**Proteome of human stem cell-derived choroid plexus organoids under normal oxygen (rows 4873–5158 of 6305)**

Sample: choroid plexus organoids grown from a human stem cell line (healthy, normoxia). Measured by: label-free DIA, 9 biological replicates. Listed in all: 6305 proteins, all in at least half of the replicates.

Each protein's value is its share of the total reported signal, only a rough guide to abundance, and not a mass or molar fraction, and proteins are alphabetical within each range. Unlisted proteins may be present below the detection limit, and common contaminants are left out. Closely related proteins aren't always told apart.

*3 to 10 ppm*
A1CF (APOBEC1 complementation factor); ABHD4 ((Lyso)-N-acylphosphatidylethanolamine lipase); ADGRG7 (Adhesion G-protein coupled receptor G7); ADGRL1 (Adhesion G protein-coupled receptor L1); ADGRL2 (Adhesion G protein-coupled receptor L2); ADGRL3 (Adhesion G protein-coupled receptor L3); AGO3 (Protein argonaute-3); AKT3 (RAC-gamma serine/threonine-protein kinase); AMPD3 (AMP deaminase 3); ANAPC5 (Anaphase-promoting complex subunit 5); AP1G2 (AP-1 complex subunit gamma-like 2); APOBEC3C (DNA dC->dU-editing enzyme APOBEC-3C); ARFGEF1 (Brefeldin A-inhibited guanine nucleotide-exchange protein 1).
ARHGEF37 (Rho guanine nucleotide exchange factor 37); ARHGEF40 (Rho guanine nucleotide exchange factor 40); ARMC10 (Armadillo repeat-containing protein 10); ARR3 (Arrestin-C); ASB9 (Ankyrin repeat and SOCS box protein 9); ATF2 (Cyclic AMP-dependent transcription factor ATF-2); ATP1A2 (Sodium/potassium-transporting ATPase subunit alpha-2); ATXN3 (Ataxin-3); AUP1 (Lipid droplet-regulating VLDL assembly factor AUP1); B3GAT3 (Galactosylgalactosylxylosylprotein 3-beta-glucuronosyltransferase 3); BAIAP2L1 (BAR/IMD domain-containing adapter protein 2-like 1); BCAS1 (Breast carcinoma-amplified sequence 1); BRD1 (Bromodomain-containing protein 1).
C1orf122 (Uncharacterized protein C1orf122); C2orf49 (Ashwin); CA1 (Carbonic anhydrase 1); CALB1 (Calbindin); CAMK2G (Calcium/calmodulin-dependent protein kinase type II subunit gamma); CBX4 (E3 SUMO-protein ligase CBX4); CBX8 (Chromobox protein homolog 8); CCDC85C (Coiled-coil domain-containing protein 85C); CCDC86 (Coiled-coil domain-containing protein 86); CCND2 (G1/S-specific cyclin-D2); CCNYL1 (Cyclin-Y-like protein 1); CDC16 (Cell division cycle protein 16 homolog); CDC42BPG (Serine/threonine-protein kinase MRCK gamma).
CELA3A (Chymotrypsin-like elastase family member 3A); CEMIP (Cell migration-inducing and hyaluronan-binding protein); CENPB (Major centromere autoantigen B); CEP170B (Centrosomal protein of 170 kDa protein B); CHKA (Choline kinase alpha); CHKB (Choline/ethanolamine kinase); CLMN (Calmin); CLP1 (Polyribonucleotide 5'-hydroxyl-kinase Clp1); CNST (Consortin); COG1 (Conserved oligomeric Golgi complex subunit 1); COG4 (Conserved oligomeric Golgi complex subunit 4); COL4A6 (Collagen alpha-6(IV) chain); COL5A3 (Collagen alpha-3(V) chain).
COMMD6 (COMM domain-containing protein 6); CUL7 (Cullin-7); CYTH2 (Cytohesin-2); DAPK3 (Death-associated protein kinase 3); DCBLD1 (Discoidin, CUB and LCCL domain-containing protein 1); DCHS1 (Protocadherin-16); DCP1A (mRNA-decapping enzyme 1A); DENND10P1/DENND10 (Putative DENN domain-containing protein 10 B); DGKA (Diacylglycerol kinase alpha); DOCK6 (Dedicator of cytokinesis protein 6); DTD2 (D-aminoacyl-tRNA deacylase 2); DVL2 (Segment polarity protein dishevelled homolog DVL-2); DYM (Dymeclin).
DYNC2H1 (Cytoplasmic dynein 2 heavy chain 1); EARS2 (Nondiscriminating glutamyl-tRNA synthetase EARS2, mitochondrial); ECHDC1 (Ethylmalonyl-CoA decarboxylase); EFL1 (Elongation factor-like GTPase 1); EHBP1 (EH domain-binding protein 1); ERBB3 (Receptor tyrosine-protein kinase erbB-3); ERCC6 (Chimeric ERCC6-PGBD3 protein); ESF1 (ESF1 homolog); EXOC5 (Exocyst complex component 5); FAM171A2 (Protein FAM171A2); FAM234A (Protein FAM234A); FAM76B (Protein FAM76B); FAM91A1 (Protein FAM91A1).
FBXW8 (F-box/WD repeat-containing protein 8); FNDC3B (Fibronectin type III domain-containing protein 3B); FOLH1 (Glutamate carboxypeptidase 2); FST (Follistatin); FYCO1 (FYVE and coiled-coil domain-containing protein 1); FYN (Tyrosine-protein kinase Fyn); FZD7 (Frizzled-7); GALNT5 (Polypeptide N-acetylgalactosaminyltransferase 5); GATAD2B (Transcriptional repressor p66-beta); GEMIN8 (Gem-associated protein 8); GHITM (Growth hormone-inducible transmembrane protein); GLT8D1 (Glycosyltransferase 8 domain-containing protein 1); GLUD2 (Glutamate dehydrogenase 2, mitochondrial).
GOLIM4 (Golgi integral membrane protein 4); GORAB (RAB6-interacting golgin); GTF2E2 (Transcription initiation factor IIE subunit beta); HABP4 (Intracellular hyaluronan-binding protein 4); HCK (Tyrosine-protein kinase HCK); HECA (Headcase protein homolog); HID1 (Protein HID1); HIP1R (Huntingtin-interacting protein 1-related protein); HMBOX1 (Homeobox-containing protein 1); HMG20B (SWI/SNF-related matrix-associated actin-dependent regulator of chromatin subfamily E member 1-related); HS2ST1 (Heparan sulfate 2-O-sulfotransferase 1); HSPA12A (Heat shock 70 kDa protein 12A); HYPK (Huntingtin-interacting protein K).
ICAM5 (Intercellular adhesion molecule 5); IFIT1 (Antiviral innate immune response effector IFIT1); IMP3 (U3 small nucleolar ribonucleoprotein protein IMP3); IMPACT (Protein IMPACT); INTS12 (Integrator complex subunit 12); INTS9 (Integrator complex subunit 9); IRS1 (Insulin receptor substrate 1); ITFG1 (T-cell immunomodulatory protein); ITPKA (Inositol-trisphosphate 3-kinase A); JCAD (Junctional cadherin 5-associated protein); JPT1 (Jupiter microtubule associated homolog 1); KDM4A (Lysine-specific demethylase 4A); KHNYN (Protein KHNYN).
KIF16B (Kinesin-like protein KIF16B); KIF21A (Kinesin-like protein KIF21A); KIF23 (Kinesin-like protein KIF23); KIN (DNA/RNA-binding protein KIN17); KLHDC4 (Kelch domain-containing protein 4); KRAS (GTPase KRas); LCMT2 (tRNA wybutosine-synthesizing protein 4); LGALS8 (Galectin-8); LIAS (Lipoyl synthase, mitochondrial); LPCAT2 (Lysophosphatidylcholine acyltransferase 2); LPCAT3 (Lysophospholipid acyltransferase 5); LRATD2 (Protein LRATD2); LRP4 (Low-density lipoprotein receptor-related protein 4).
LRWD1 (Leucine-rich repeat and WD repeat-containing protein 1); LYRM2 (LYR motif-containing protein 2); MADD (MAP kinase-activating death domain protein); MAEA (E3 ubiquitin-protein transferase MAEA); MAML2 (Mastermind-like protein 2); MAP2K4 (Dual specificity mitogen-activated protein kinase kinase 4); MARK2 (Serine/threonine-protein kinase MARK2); MARS2 (Methionine--tRNA ligase, mitochondrial); MB21D2 (Nucleotidyltransferase MB21D2); MCRIP1 (Mapk-regulated corepressor-interacting protein 1); MED4 (Mediator of RNA polymerase II transcription subunit 4); MEF2D (Myocyte-specific enhancer factor 2D); MEPCE (7SK snRNA methylphosphate capping enzyme).
MINK1 (Misshapen-like kinase 1); MKRN2 (E3 ubiquitin-protein ligase makorin-2); MLST8 (Target of rapamycin complex subunit LST8); MMP23B (Matrix metalloproteinase-23); MOCS3 (Adenylyltransferase and sulfurtransferase MOCS3); MON2 (Protein MON2 homolog); MPHOSPH8 (M-phase phosphoprotein 8); MRM3 (rRNA methyltransferase 3, mitochondrial); MRPL35 (Large ribosomal subunit protein bL35m); MRPS12 (Small ribosomal subunit protein uS12m); MRTFA (Myocardin-related transcription factor A); MTRES1 (Mitochondrial transcription rescue factor 1); MUC3A (Mucin-3A).
MZT2B (Mitotic-spindle organizing protein 2B); NAA35 (N-alpha-acetyltransferase 35, NatC auxiliary subunit); NAB2 (NGFI-A-binding protein 2); NADK (NAD kinase); NDRG3 (Protein NDRG3); NDUFB9 (NADH dehydrogenase [ubiquinone] 1 beta subcomplex subunit 9); NDUFS6 (NADH dehydrogenase [ubiquinone] iron-sulfur protein 6, mitochondrial); NEXN (Nexilin); NLRP2 (NACHT, LRR and PYD domains-containing protein 2); NOL7 (U3 small nucleolar RNA-associated protein NOL7); NR2C2AP (Nuclear receptor 2C2-associated protein); NT5E (5'-nucleotidase); NUBP2 (Cytosolic Fe-S cluster assembly factor NUBP2).
NUDT16L1 (Tudor-interacting repair regulator protein); NUDT18 (8-oxo-dGDP phosphatase NUDT18); NUP35 (Nucleoporin NUP35); NVL (Nuclear valosin-containing protein-like); OCLN (Occludin); ORC2 (Origin recognition complex subunit 2); PAMR1 (Inactive serine protease PAMR1); PCDHGB6 (Protocadherin gamma-B6); PELO (Protein pelota homolog); PHF1 (PHD finger protein 1); PHF10 (PHD finger protein 10); PHF2 (Lysine-specific demethylase PHF2); PHF20L1 (PHD finger protein 20-like protein 1).
PIH1D1 (PIH1 domain-containing protein 1); PIK3C3 (Phosphatidylinositol 3-kinase catalytic subunit type 3); PIP4P1 (Type 1 phosphatidylinositol 4,5-bisphosphate 4-phosphatase); PIP5K1C (Phosphatidylinositol 4-phosphate 5-kinase type-1 gamma); PITX1 (Pituitary homeobox 1); PKN1 (Serine/threonine-protein kinase N1); PLA2G4A (Cytosolic phospholipase A2); PLAUR (Urokinase plasminogen activator surface receptor); POGZ (Pogo transposable element with ZNF domain); PPOX (Protoporphyrinogen oxidase); PPP2R5A (Serine/threonine-protein phosphatase 2A 56 kDa regulatory subunit alpha isoform); PPP2R5E (Serine/threonine-protein phosphatase 2A 56 kDa regulatory subunit epsilon isoform); PRDM11 (PR domain-containing protein 11).
PRKAR2B (cAMP-dependent protein kinase type II-beta regulatory subunit); PRKCB (Protein kinase C beta type); PRPF39 (Pre-mRNA-processing factor 39); PRSS35 (Inactive serine protease 35); PRXL2B (Prostamide/prostaglandin F synthase); PTAR1 (Protein prenyltransferase alpha subunit repeat-containing protein 1); PTBP3 (Polypyrimidine tract-binding protein 3); PTGS1 (Prostaglandin G/H synthase 1); PUS7L (Pseudouridylate synthase PUS7L); QPCTL (Glutaminyl-peptide cyclotransferase-like protein); QSOX2 (Sulfhydryl oxidase 2); RAB24 (Ras-related protein Rab-24); RAB3GAP1 (Rab3 GTPase-activating protein catalytic subunit).
RAB3IP (Rab-3A-interacting protein); RAP2C (Ras-related protein Rap-2c); RAPH1 (Ras-associated and pleckstrin homology domains-containing protein 1); RARS2 (Probable arginine--tRNA ligase, mitochondrial); RBMS2 (RNA-binding motif, single-stranded-interacting protein 2); RDH10 (Retinol dehydrogenase 10); RHOB (Rho-related GTP-binding protein RhoB); RHOT2 (Mitochondrial Rho GTPase 2); RMC1 (Regulator of MON1-CCZ1 complex); RNF123 (E3 ubiquitin-protein ligase RNF123); RNF25 (E3 ubiquitin-protein ligase RNF25); RPS6KB1 (Ribosomal protein S6 kinase beta-1); RUFY3 (Protein RUFY3).
RWDD4 (RWD domain-containing protein 4); RXRA (Retinoic acid receptor RXR-alpha); SAP130 (Histone deacetylase complex subunit SAP130); SASH1 (SAM and SH3 domain-containing protein 1); SCAF4 (SR-related and CTD-associated factor 4); SEMA6D (Semaphorin-6D); SERPINE1 (Plasminogen activator inhibitor 1); SETD3 (Actin-histidine N-methyltransferase); SH2B1 (SH2B adapter protein 1); SH2D4A (SH2 domain-containing protein 4A); SH3RF1 (E3 ubiquitin-protein ligase SH3RF1); SIRT1 (NAD-dependent protein deacetylase sirtuin-1); SLC1A3 (Excitatory amino acid transporter 1).
SLC26A2 (Sulfate transporter); SLC27A1 (Long-chain fatty acid transport protein 1); SLC38A10 (Solute carrier family 38 member 10); SLC39A10 (Zinc transporter ZIP10); SLC5A6 (Sodium-dependent multivitamin transporter); SMYD3 (Histone-lysine N-methyltransferase SMYD3); SNX17 (Sorting nexin-17); SPINDOC (Spindlin interactor and repressor of chromatin-binding protein); SPPL2A (Signal peptide peptidase-like 2A); SRXN1 (Sulfiredoxin-1); ST6GALNAC1 (Alpha-N-acetylgalactosaminide alpha-2,6-sialyltransferase 1); STAG1 (Cohesin subunit SA-1); STIM1 (Stromal interaction molecule 1).
STXBP5 (Syntaxin-binding protein 5); SUFU (Suppressor of fused homolog); TAGLN3 (Transgelin-3); TAOK1 (Serine/threonine-protein kinase TAO1); TBC1D10A (TBC1 domain family member 10A); TBC1D4 (TBC1 domain family member 4); TEP1 (Telomerase protein component 1); TGFBRAP1 (Transforming growth factor-beta receptor-associated protein 1); THBS2 (Thrombospondin-2); TLR3 (Toll-like receptor 3); TMEM119 (Transmembrane protein 119); TMEM192 (Transmembrane protein 192); TMX3 (Protein disulfide-isomerase TMX3).
TNIP1 (TNFAIP3-interacting protein 1); TNPO2 (Transportin-2); TRHDE (Thyrotropin-releasing hormone-degrading ectoenzyme); TSPAN9 (Tetraspanin-9); TXNDC9 (Thioredoxin domain-containing protein 9); UBAC1 (Ubiquitin-associated domain-containing protein 1); UBE2E3 (Ubiquitin-conjugating enzyme E2 E3); UCKL1 (Uridine-cytidine kinase-like 1); UTP6 (U3 small nucleolar RNA-associated protein 6 homolog); VAMP7 (Vesicle-associated membrane protein 7); VTI1B (Vesicle transport through interaction with t-SNAREs homolog 1B); WDR24 (GATOR2 complex protein WDR24); WDTC1 (WD and tetratricopeptide repeats protein 1).
WNT2B (Protein Wnt-2b); ZC3H7A (Zinc finger CCCH domain-containing protein 7A); ZC3H7B (Zinc finger CCCH domain-containing protein 7B); ZDHHC20 (Palmitoyltransferase ZDHHC20); ZDHHC5 (Palmitoyltransferase ZDHHC5); ZEB2 (Zinc finger E-box-binding homeobox 2); ZFAND1 (AN1-type zinc finger protein 1); ZFYVE1 (Zinc finger FYVE domain-containing protein 1); ZMPSTE24 (CAAX prenyl protease 1 homolog); ZMYM3 (Zinc finger MYM-type protein 3); ZNF24 (Zinc finger protein 24); ZNF629 (Zinc finger protein 629); ZNF768 (Zinc finger protein 768).